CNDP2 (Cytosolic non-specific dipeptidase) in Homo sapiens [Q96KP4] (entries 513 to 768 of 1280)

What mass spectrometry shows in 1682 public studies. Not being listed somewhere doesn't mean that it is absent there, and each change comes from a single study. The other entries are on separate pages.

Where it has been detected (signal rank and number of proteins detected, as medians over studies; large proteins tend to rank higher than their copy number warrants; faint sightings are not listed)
- H1299 cells | rank 740 of 7300 (3 studies, 540 to 1400)
- urothelial tumoroids | rank 540 of 3800 (1 study)
- anus | rank 440 of 2600 (1 study)
- pericytes (Homo sapiens with Human immunodeficiency virus 1 with Severe acute respiratory syndrome coronavirus 2) | rank 710 of 6500 (1 study)
- 22Rv1 cells | rank 620 of 5100 (9 studies, middle half 460 to 720)
- C3A cells | rank 520 of 3400 (1 study)
- brainstem organoids | rank 480 of 3000 (1 study)
- T cells | rank 540 of 3700 (7 studies, 370 to 700)
- coronary artery smooth muscle cells | rank 530 of 3600 (2 studies, 420 to 640)
- SKM-1 cells | rank 690 of 6000 (1 study)
- NALM-6 cells | rank 800 of 8100 (1 study)
- neural stem cell spheroids | rank 460 of 2600 (1 study)
- tumor-associated macrophages | rank 610 of 4700 (2 studies, 50 to 1200)
- HPDE cells | rank 450 of 2500 (1 study)
- NB1 cells | rank 810 of 8300 (2 studies, 570 to 1100)
- T-REx-293 cells | rank 750 of 7100 (2 studies, 720 to 780)
- HCA2 fibroblasts | rank 400 of 2000 (1 study)
- iPSC-derived neural stem cells (Homo sapiens with Dengue virus) | rank 350 of 1500 (1 study)
- iPSC-derived neural stem cells | rank 350 of 1500 (1 study)
- HCC1937 cells | rank 580 of 4100 (1 study)
- 2102Ep cells | rank 510 of 3200 (1 study)
- pluripotent stem cells | rank 680 of 5600 (1 study)
- stem cell-derived islets | rank 620 of 4700 (1 study)
- EOL-1 cells | rank 690 of 5900 (1 study)
- mesenchymal stem cells | rank 720 of 6300 (3 studies, 570 to 850)
- SNU-387 cells | rank 720 of 6300 (2 studies, 650 to 790)
- cholangiocytes | rank 780 of 7500 (1 study)
- QBI-293 cells | rank 760 of 7000 (1 study)
- K562 cells | rank 700 of 5900 (24 studies, middle half 570 to 750)
- CD34+ bone marrow cells | rank 580 of 4100 (1 study)
- SQ20B cells | rank 520 of 3200 (1 study)
- MelJuSo cells | rank 650 of 5000 (2 studies, 430 to 870)
- UMRC-2 cells | rank 450 of 2400 (1 study)
- HCC827 cells | rank 620 of 4500 (2 studies, 390 to 850)
- meningioma | rank 300 of 1100 (3 studies, 270 to 360)
- Ishikawa cells | rank 680 of 5400 (2 studies, 590 to 770)
- hepatocyte-like cells | rank 530 of 3300 (1 study)
- colon submucosa/wall | rank 510 of 3000 (1 study)
- frontal lobe | rank 510 of 3000 (1 study)
- peripheral blood leukocytes | rank 600 of 4100 (1 study)
- thrombus | rank 390 of 1800 (2 studies, 360 to 430)
- CHLA-266 cells | rank 490 of 2700 (1 study)
- osteosarcoma cells | rank 790 of 7100 (1 study)
- A375R cells | rank 710 of 5600 (1 study)
- HaCaT cells | rank 450 of 2300 (10 studies, middle half 420 to 550)
- MEL202 R625G-DEG cells | rank 840 of 7900 (1 study)
- skeletal muscle myotubes | rank 550 of 3400 (2 studies, 470 to 630)
- pericytes (Homo sapiens with Severe acute respiratory syndrome coronavirus 2) | rank 760 of 6500 (1 study)
- ARPE-19 cells | rank 770 of 6600 (2 studies, 680 to 850)
- COR-L24 cells | rank 880 of 8500 (1 study)
- mature scar | rank 360 of 1400 (1 study)
- HCT116 cells | rank 680 of 5100 (34 studies, middle half 570 to 830)
- bone marrow stromal cells | rank 510 of 2800 (2 studies, 230 to 780)
- Huh7 cells | rank 800 of 7000 (12 studies, middle half 640 to 1500)
- MDA-MB-231 cells | rank 620 of 4200 (39 studies, middle half 460 to 860)
- LGG275 astrocytoma cells | rank 700 of 5300 (1 study)
- infrarenal aorta | rank 470 of 2300 (1 study)
- HLE-B3 cells | rank 660 of 4600 (1 study)
- MCF-7 cells | rank 630 of 4200 (37 studies, middle half 500 to 830)
- CCRF-CEM cells | rank 580 of 3600 (1 study)
- dermal fibroblasts | rank 710 of 5300 (10 studies, middle half 540 to 1000)
- KM12SM cells | rank 800 of 6700 (1 study)
- sweat | rank 300 of 920 (2 studies)
- cardiac microtissue | rank 560 of 3300 (1 study)
- T2 cells | rank 670 of 4700 (1 study)
- subcutaneous adipose tissue | rank 540 of 3100 (4 studies, 440 to 680)
- SNU-423 cells | rank 800 of 6600 (1 study)
- vestibular schwannoma | rank 230 of 530 (1 study)
- MOLT-16 cells | rank 570 of 3400 (1 study)
- SW48 cells | rank 570 of 3400 (1 study)
- telencephalic organoids | rank 760 of 5900 (1 study)
- bone marrow | rank 620 of 3800 (2 studies, 360 to 870)
- HEK293T cells (Homo sapiens with Severe acute respiratory syndrome coronavirus 2) | rank 720 of 5200 (1 study)
- MCF10A cells | rank 580 of 3400 (11 studies, middle half 510 to 830)
- bile duct | rank 520 of 2800 (2 studies, 260 to 790)
- MOLM-13 cells | rank 700 of 4800 (4 studies, 480 to 1200)
- hematopoietic stem cells | rank 600 of 3500 (1 study)
- WaGa cells (Homo sapiens with Merkel cell polyomavirus) | rank 660 of 4200 (1 study)
- adrenal medulla | rank 500 of 2400 (1 study)
- Purkinje cells | rank 590 of 3400 (1 study)
- astrocytes | rank 640 of 4000 (3 studies, 380 to 1200)
- right ventricle myocardium | rank 520 of 2600 (1 study)
- pancreatic ductal adenocarcinoma cells | rank 390 of 1400 (1 study)
- ovary | rank 610 of 3600 (2 studies, 500 to 720)
- C1R cells | rank 480 of 2200 (1 study)
- coronary artery endothelial cells | rank 640 of 3900 (4 studies, 280 to 640)
- visceral adipose tissue | rank 490 of 2300 (3 studies, 320 to 540)
- MDA-MB-415 cells | rank 660 of 4000 (1 study)
- Kasumi-1 cells | rank 690 of 4500 (3 studies, 380 to 710)
- skin fibroblasts | rank 660 of 4100 (9 studies, middle half 580 to 700)
- bone marrow leukemic blasts | rank 480 of 2200 (1 study)
- SH-SY5Y cells | rank 880 of 7100 (16 studies, middle half 710 to 1000)
- A673 cells | rank 800 of 5900 (2 studies, 760 to 850)
- adipose tissue mast cells | rank 570 of 3000 (1 study)
- A375 cells | rank 790 of 5600 (14 studies, middle half 670 to 1300)
- PeTa cells | rank 640 of 3700 (1 study)
- cortical plate | rank 540 of 2600 (1 study)
- abdominal aorta | rank 260 of 600 (1 study)
- synovial membrane | rank 880 of 7000 (1 study)
- inner limiting membrane | rank 280 of 670 (1 study)
- PC-3 cells | rank 810 of 5800 (10 studies, middle half 750 to 940)
- THP-1 macrophages | rank 600 of 3200 (11 studies, middle half 400 to 800)
- meibomian gland carcinoma cells | rank 650 of 3800 (1 study)
- HEK293 Flp-In cells | rank 980 of 8400 (1 study)
- MIA PaCa-2 cells | rank 760 of 5100 (13 studies, middle half 430 to 960)
- Flp-In 293 cells | rank 940 of 7700 (1 study)
- kidney perfusate | rank 190 of 310 (1 study)
- cortical neurons | rank 500 of 2200 (1 study)
- brown adipocytes | rank 590 of 3100 (1 study)
- peripheral blood leukemia cells | rank 810 of 5600 (3 studies, 620 to 950)
- intrahepatic cholangiocarcinoma cell lines | rank 550 of 2700 (1 study)
- 1BR3-hTERT cells | rank 930 of 7400 (1 study)
- RD cells | rank 950 of 7700 (2 studies, 500 to 1400)
- AMO-1 cells | rank 680 of 3900 (2 studies, 400 to 960)
- PL45 cells | rank 540 of 2500 (1 study)
- HFFF-TERT fibroblasts (Homo sapiens with Human betaherpesvirus 5) | rank 910 of 7000 (2 studies, 570 to 1200)
- epidermal keratinocytes | rank 550 of 2600 (2 studies, 480 to 630)
- left atrial appendage | rank 510 of 2200 (1 study)
- osteoblasts | rank 920 of 7100 (1 study)
- LM3 cells | rank 800 of 5300 (1 study)
- SeAx cells | rank 640 of 3500 (1 study)
- NB4 cells | rank 770 of 4900 (2 studies, 530 to 1000)
- HSB-2 cells | rank 630 of 3300 (1 study)
- chorionic villi | rank 370 of 1100 (2 studies, 250 to 500)
- ALL-SIL cells | rank 630 of 3300 (1 study)
- IMR-90 cells | rank 950 of 7500 (1 study)
- H1975 cells | rank 600 of 3000 (1 study)
- HFF-1 cells | rank 760 of 4700 (4 studies, 560 to 940)
- pancreatic stroma | rank 500 of 2000 (1 study)
- metastatic tumor | rank 500 of 2100 (1 study)
- H460 cells | rank 760 of 4800 (2 studies, 620 to 900)
- PL-21 cells | rank 840 of 5700 (1 study)
- interventricular septum | rank 820 of 5400 (1 study)
- peripheral blood AML blasts | rank 830 of 5500 (1 study)
- 1321N1 cells | rank 1200 of 11000 (1 study)
- skin mast cells | rank 600 of 2900 (1 study)
- HFF-1 cells (Homo sapiens with Human betaherpesvirus 5) | rank 800 of 5100 (1 study)
- cancer cell lines | rank 940 of 6900 (2 studies, 350 to 1500)
- KM12L4a cells | rank 850 of 5600 (1 study)
- OVSAHO cells | rank 800 of 5000 (1 study)
- EA.hy926 cells | rank 1000 of 7900 (2 studies, 660 to 1400)
- K029A cells | rank 930 of 6600 (1 study)
- HFE cells | rank 470 of 1700 (1 study)
- gastric tumor stroma | rank 450 of 1500 (1 study)
- thoracic aorta | rank 950 of 6800 (1 study)
- fibroblastic foci | rank 510 of 2000 (2 studies, 500 to 520)
- HPAC cells | rank 560 of 2400 (3 studies, 220 to 560)
- MUTZ-3 cells | rank 740 of 4200 (1 study)
- umbilical vein endothelial cells | rank 740 of 4100 (6 studies, 440 to 850)
- induced hepatocytes | rank 890 of 5900 (1 study)
- ovarian clear cell carcinoma cells | rank 910 of 6100 (1 study)
- glioma stem cells | rank 980 of 7000 (3 studies, 440 to 1600)
- SW480 cells | rank 960 of 6700 (8 studies, middle half 880 to 1100)
- HPNE cells | rank 830 of 4900 (1 study)
- amnion | rank 540 of 2100 (1 study)
- MDA-MB-231-LM2 cells | rank 880 of 5600 (1 study)
- LN-229 cells | rank 630 of 2900 (1 study)
- blood | rank 550 of 2200 (2 studies, 390 to 720)
- meninges | rank 620 of 2800 (2 studies, 370 to 880)
- DKFZ-BT40 cells | rank 890 of 5600 (1 study)
- MCF7-TR cells | rank 420 of 1300 (1 study)
- brain parenchyma | rank 280 of 570 (1 study)
- Huh7 cells (Homo sapiens with Severe acute respiratory syndrome coronavirus 2) | rank 910 of 5900 (2 studies, 380 to 1500)
- IGROV1 cells | rank 860 of 5200 (1 study)
- A549-ACE2 cells | rank 900 of 5700 (3 studies, 640 to 1100)
- craniopharyngioma | rank 720 of 3600 (1 study)
- placental villi (Homo sapiens with Zika virus) | rank 680 of 3200 (1 study)
- testicular peritubular cells | rank 610 of 2600 (2 studies, 600 to 620)
- Caki-2 cells | rank 690 of 3300 (1 study)
- heart | rank 630 of 2800 (5 studies, 570 to 800)
- A549-ACE2 cells (Homo sapiens with Severe acute respiratory syndrome-related coronavirus) | rank 910 of 5700 (1 study)
- cerebral thrombus | rank 280 of 530 (1 study)
- CHP-212 cells | rank 530 of 1900 (1 study)
- Hep3B2.1-7 cells | rank 1000 of 6600 (1 study)
- DU145 cells | rank 970 of 6200 (2 studies, 800 to 1100)
- HFF-1 cells (Homo sapiens with Monkeypox virus) | rank 680 of 3000 (1 study)
- pancreatic stellate cells | rank 650 of 2800 (2 studies, 570 to 730)
- esophageal epithelium | rank 620 of 2500 (1 study)
- C-28/I2 cells | rank 770 of 3800 (1 study)
- OCI-AML2 cells | rank 900 of 5200 (2 studies)
- bone marrow mesenchymal progenitor cells | rank 730 of 3500 (1 study)
- adipocytes | rank 760 of 3700 (2 studies, 500 to 1000)
- hepatic stellate cells | rank 1000 of 6400 (1 study)
- reticulocytes | rank 430 of 1200 (1 study)
- vertebra bone marrow | rank 930 of 5400 (1 study)
- glioblastoma stem cells | rank 740 of 3400 (1 study)
- A549-ACE2 cells (Homo sapiens with Severe acute respiratory syndrome coronavirus 2) | rank 950 of 5700 (3 studies, 590 to 1100)
- A549 cells (Homo sapiens with Human adenovirus C serotype 5) | rank 950 of 5600 (1 study)
- cerebral arteries | rank 260 of 430 (1 study)
- Merkel cell carcinoma xenograft tumor (Homo sapiens with Mus musculus) | rank 1300 of 11000 (1 study)
- PEER cells | rank 740 of 3400 (1 study)
- pelvis | rank 940 of 5400 (1 study)
- P12-ICHIKAWA cells | rank 740 of 3300 (1 study)
- foreskin fibroblasts | rank 700 of 3000 (3 studies, 600 to 1300)
- RD cells (Homo sapiens with Enterovirus A71) | rank 650 of 2600 (1 study)
- KBM-7 cells | rank 1100 of 7500 (1 study)
- NCI-H23 cells | rank 950 of 5400 (2 studies, 280 to 1600)
- sputum | rank 480 of 1400 (4 studies, 230 to 550)
- BT12 cells | rank 630 of 2400 (1 study)
- SiHa cells (Homo sapiens with Human papillomavirus type 16) | rank 810 of 3900 (1 study)
- brain capillary | rank 260 of 390 (1 study)
- WI-38 cells | rank 650 of 2500 (1 study)
- fibroblasts | rank 980 of 5700 (6 studies, 670 to 1600)
- alveolar type 2 epithelial cells | rank 660 of 2600 (1 study)
- DKFZ-BT66 cells | rank 980 of 5700 (1 study)
- cardiac fibroblasts | rank 740 of 3200 (2 studies, 700 to 780)
- HD-MB03 cells | rank 860 of 4300 (2 studies, 700 to 1000)
- patient-derived glioblastoma cells | rank 840 of 4100 (1 study)
- BT-549 cells | rank 1000 of 5900 (4 studies, 330 to 1300)
- intestine | rank 640 of 2400 (2 studies, 250 to 1000)
- cardiac organoids | rank 960 of 5200 (2 studies, 770 to 1100)
- A431/CCKBR cells | rank 790 of 3500 (1 study)
- cartilage | rank 330 of 620 (1 study)
- KG-1a cells | rank 1000 of 6000 (1 study)
- THP-1 macrophages (Homo sapiens with Vaccinia virus) | rank 1100 of 7200 (1 study)
- Caco-2 cells (Homo sapiens with Severe acute respiratory syndrome coronavirus 2) | rank 960 of 5100 (4 studies, 810 to 1100)
- neutrophils | rank 720 of 2900 (5 studies, 460 to 1100)
- LPS141 cells | rank 1100 of 6600 (1 study)
- RT-112 cells | rank 680 of 2600 (1 study)
- HEK293 cells | rank 1000 of 5900 (49 studies, middle half 800 to 1300)
- KGN cells | rank 860 of 4100 (3 studies, 800 to 1100)
- SUM159PT cells | rank 1000 of 5600 (5 studies, 660 to 1500)
- THP-1 cells | rank 900 of 4400 (19 studies, middle half 710 to 980)
- Capan-2 cells | rank 660 of 2400 (3 studies, 640 to 810)
- gingiva | rank 510 of 1400 (1 study)
- U-87 MG cells | rank 980 of 5200 (4 studies, 430 to 1900)
- mural thrombus | rank 570 of 1700 (1 study)
- CFPAC-1 cells | rank 640 of 2200 (2 studies, 540 to 730)
- temporal artery | rank 890 of 4200 (1 study)
- KURAMOCHI cells | rank 980 of 5100 (1 study)
- cytotrophoblast progenitor cells | rank 740 of 2900 (1 study)
- placental villi | rank 780 of 3200 (1 study)
- 3D bone model | rank 800 of 3300 (1 study)
- MKN cells | rank 650 of 2200 (1 study)
- cervical squamous cell carcinoma cells | rank 1100 of 6300 (1 study)
- H226 cells | rank 780 of 3100 (1 study)
- OCI cells | rank 750 of 2900 (1 study)
- bone marrow mesenchymal stromal cells | rank 970 of 4800 (2 studies, 660 to 1300)
- AML cells | rank 1100 of 6000 (3 studies, 80 to 1100)
- A1847 cells | rank 940 of 4400 (1 study)
- OMM2.5 cells | rank 820 of 3400 (1 study)
- Caco-2 cells | rank 990 of 4900 (6 studies, 820 to 1700)
- PNT1A cells | rank 1000 of 5300 (1 study)
- Huh1 cells | rank 1100 of 5900 (2 studies, 990 to 1200)
- dermis | rank 710 of 2500 (2 studies, 620 to 790)
- U251 cells | rank 1000 of 5400 (3 studies, 720 to 1400)
- stratum corneum | rank 850 of 3500 (1 study)
- intervertebral disc | rank 530 of 1400 (1 study)
- SW620 cells | rank 1000 of 5000 (6 studies, 950 to 1100)
- KARPAS-45 cells | rank 830 of 3400 (1 study)
- imBMEP-A cells | rank 850 of 3500 (1 study)
- tumor pericytes | rank 1100 of 5600 (1 study)
- HT-1080 cells | rank 1000 of 5000 (5 studies, 640 to 1400)
- Patu-T cells | rank 760 of 2800 (1 study)
- THP-1 cells (Homo sapiens with Semliki Forest virus) | rank 1000 of 4900 (1 study)
- ABC-1 cells | rank 850 of 3300 (1 study)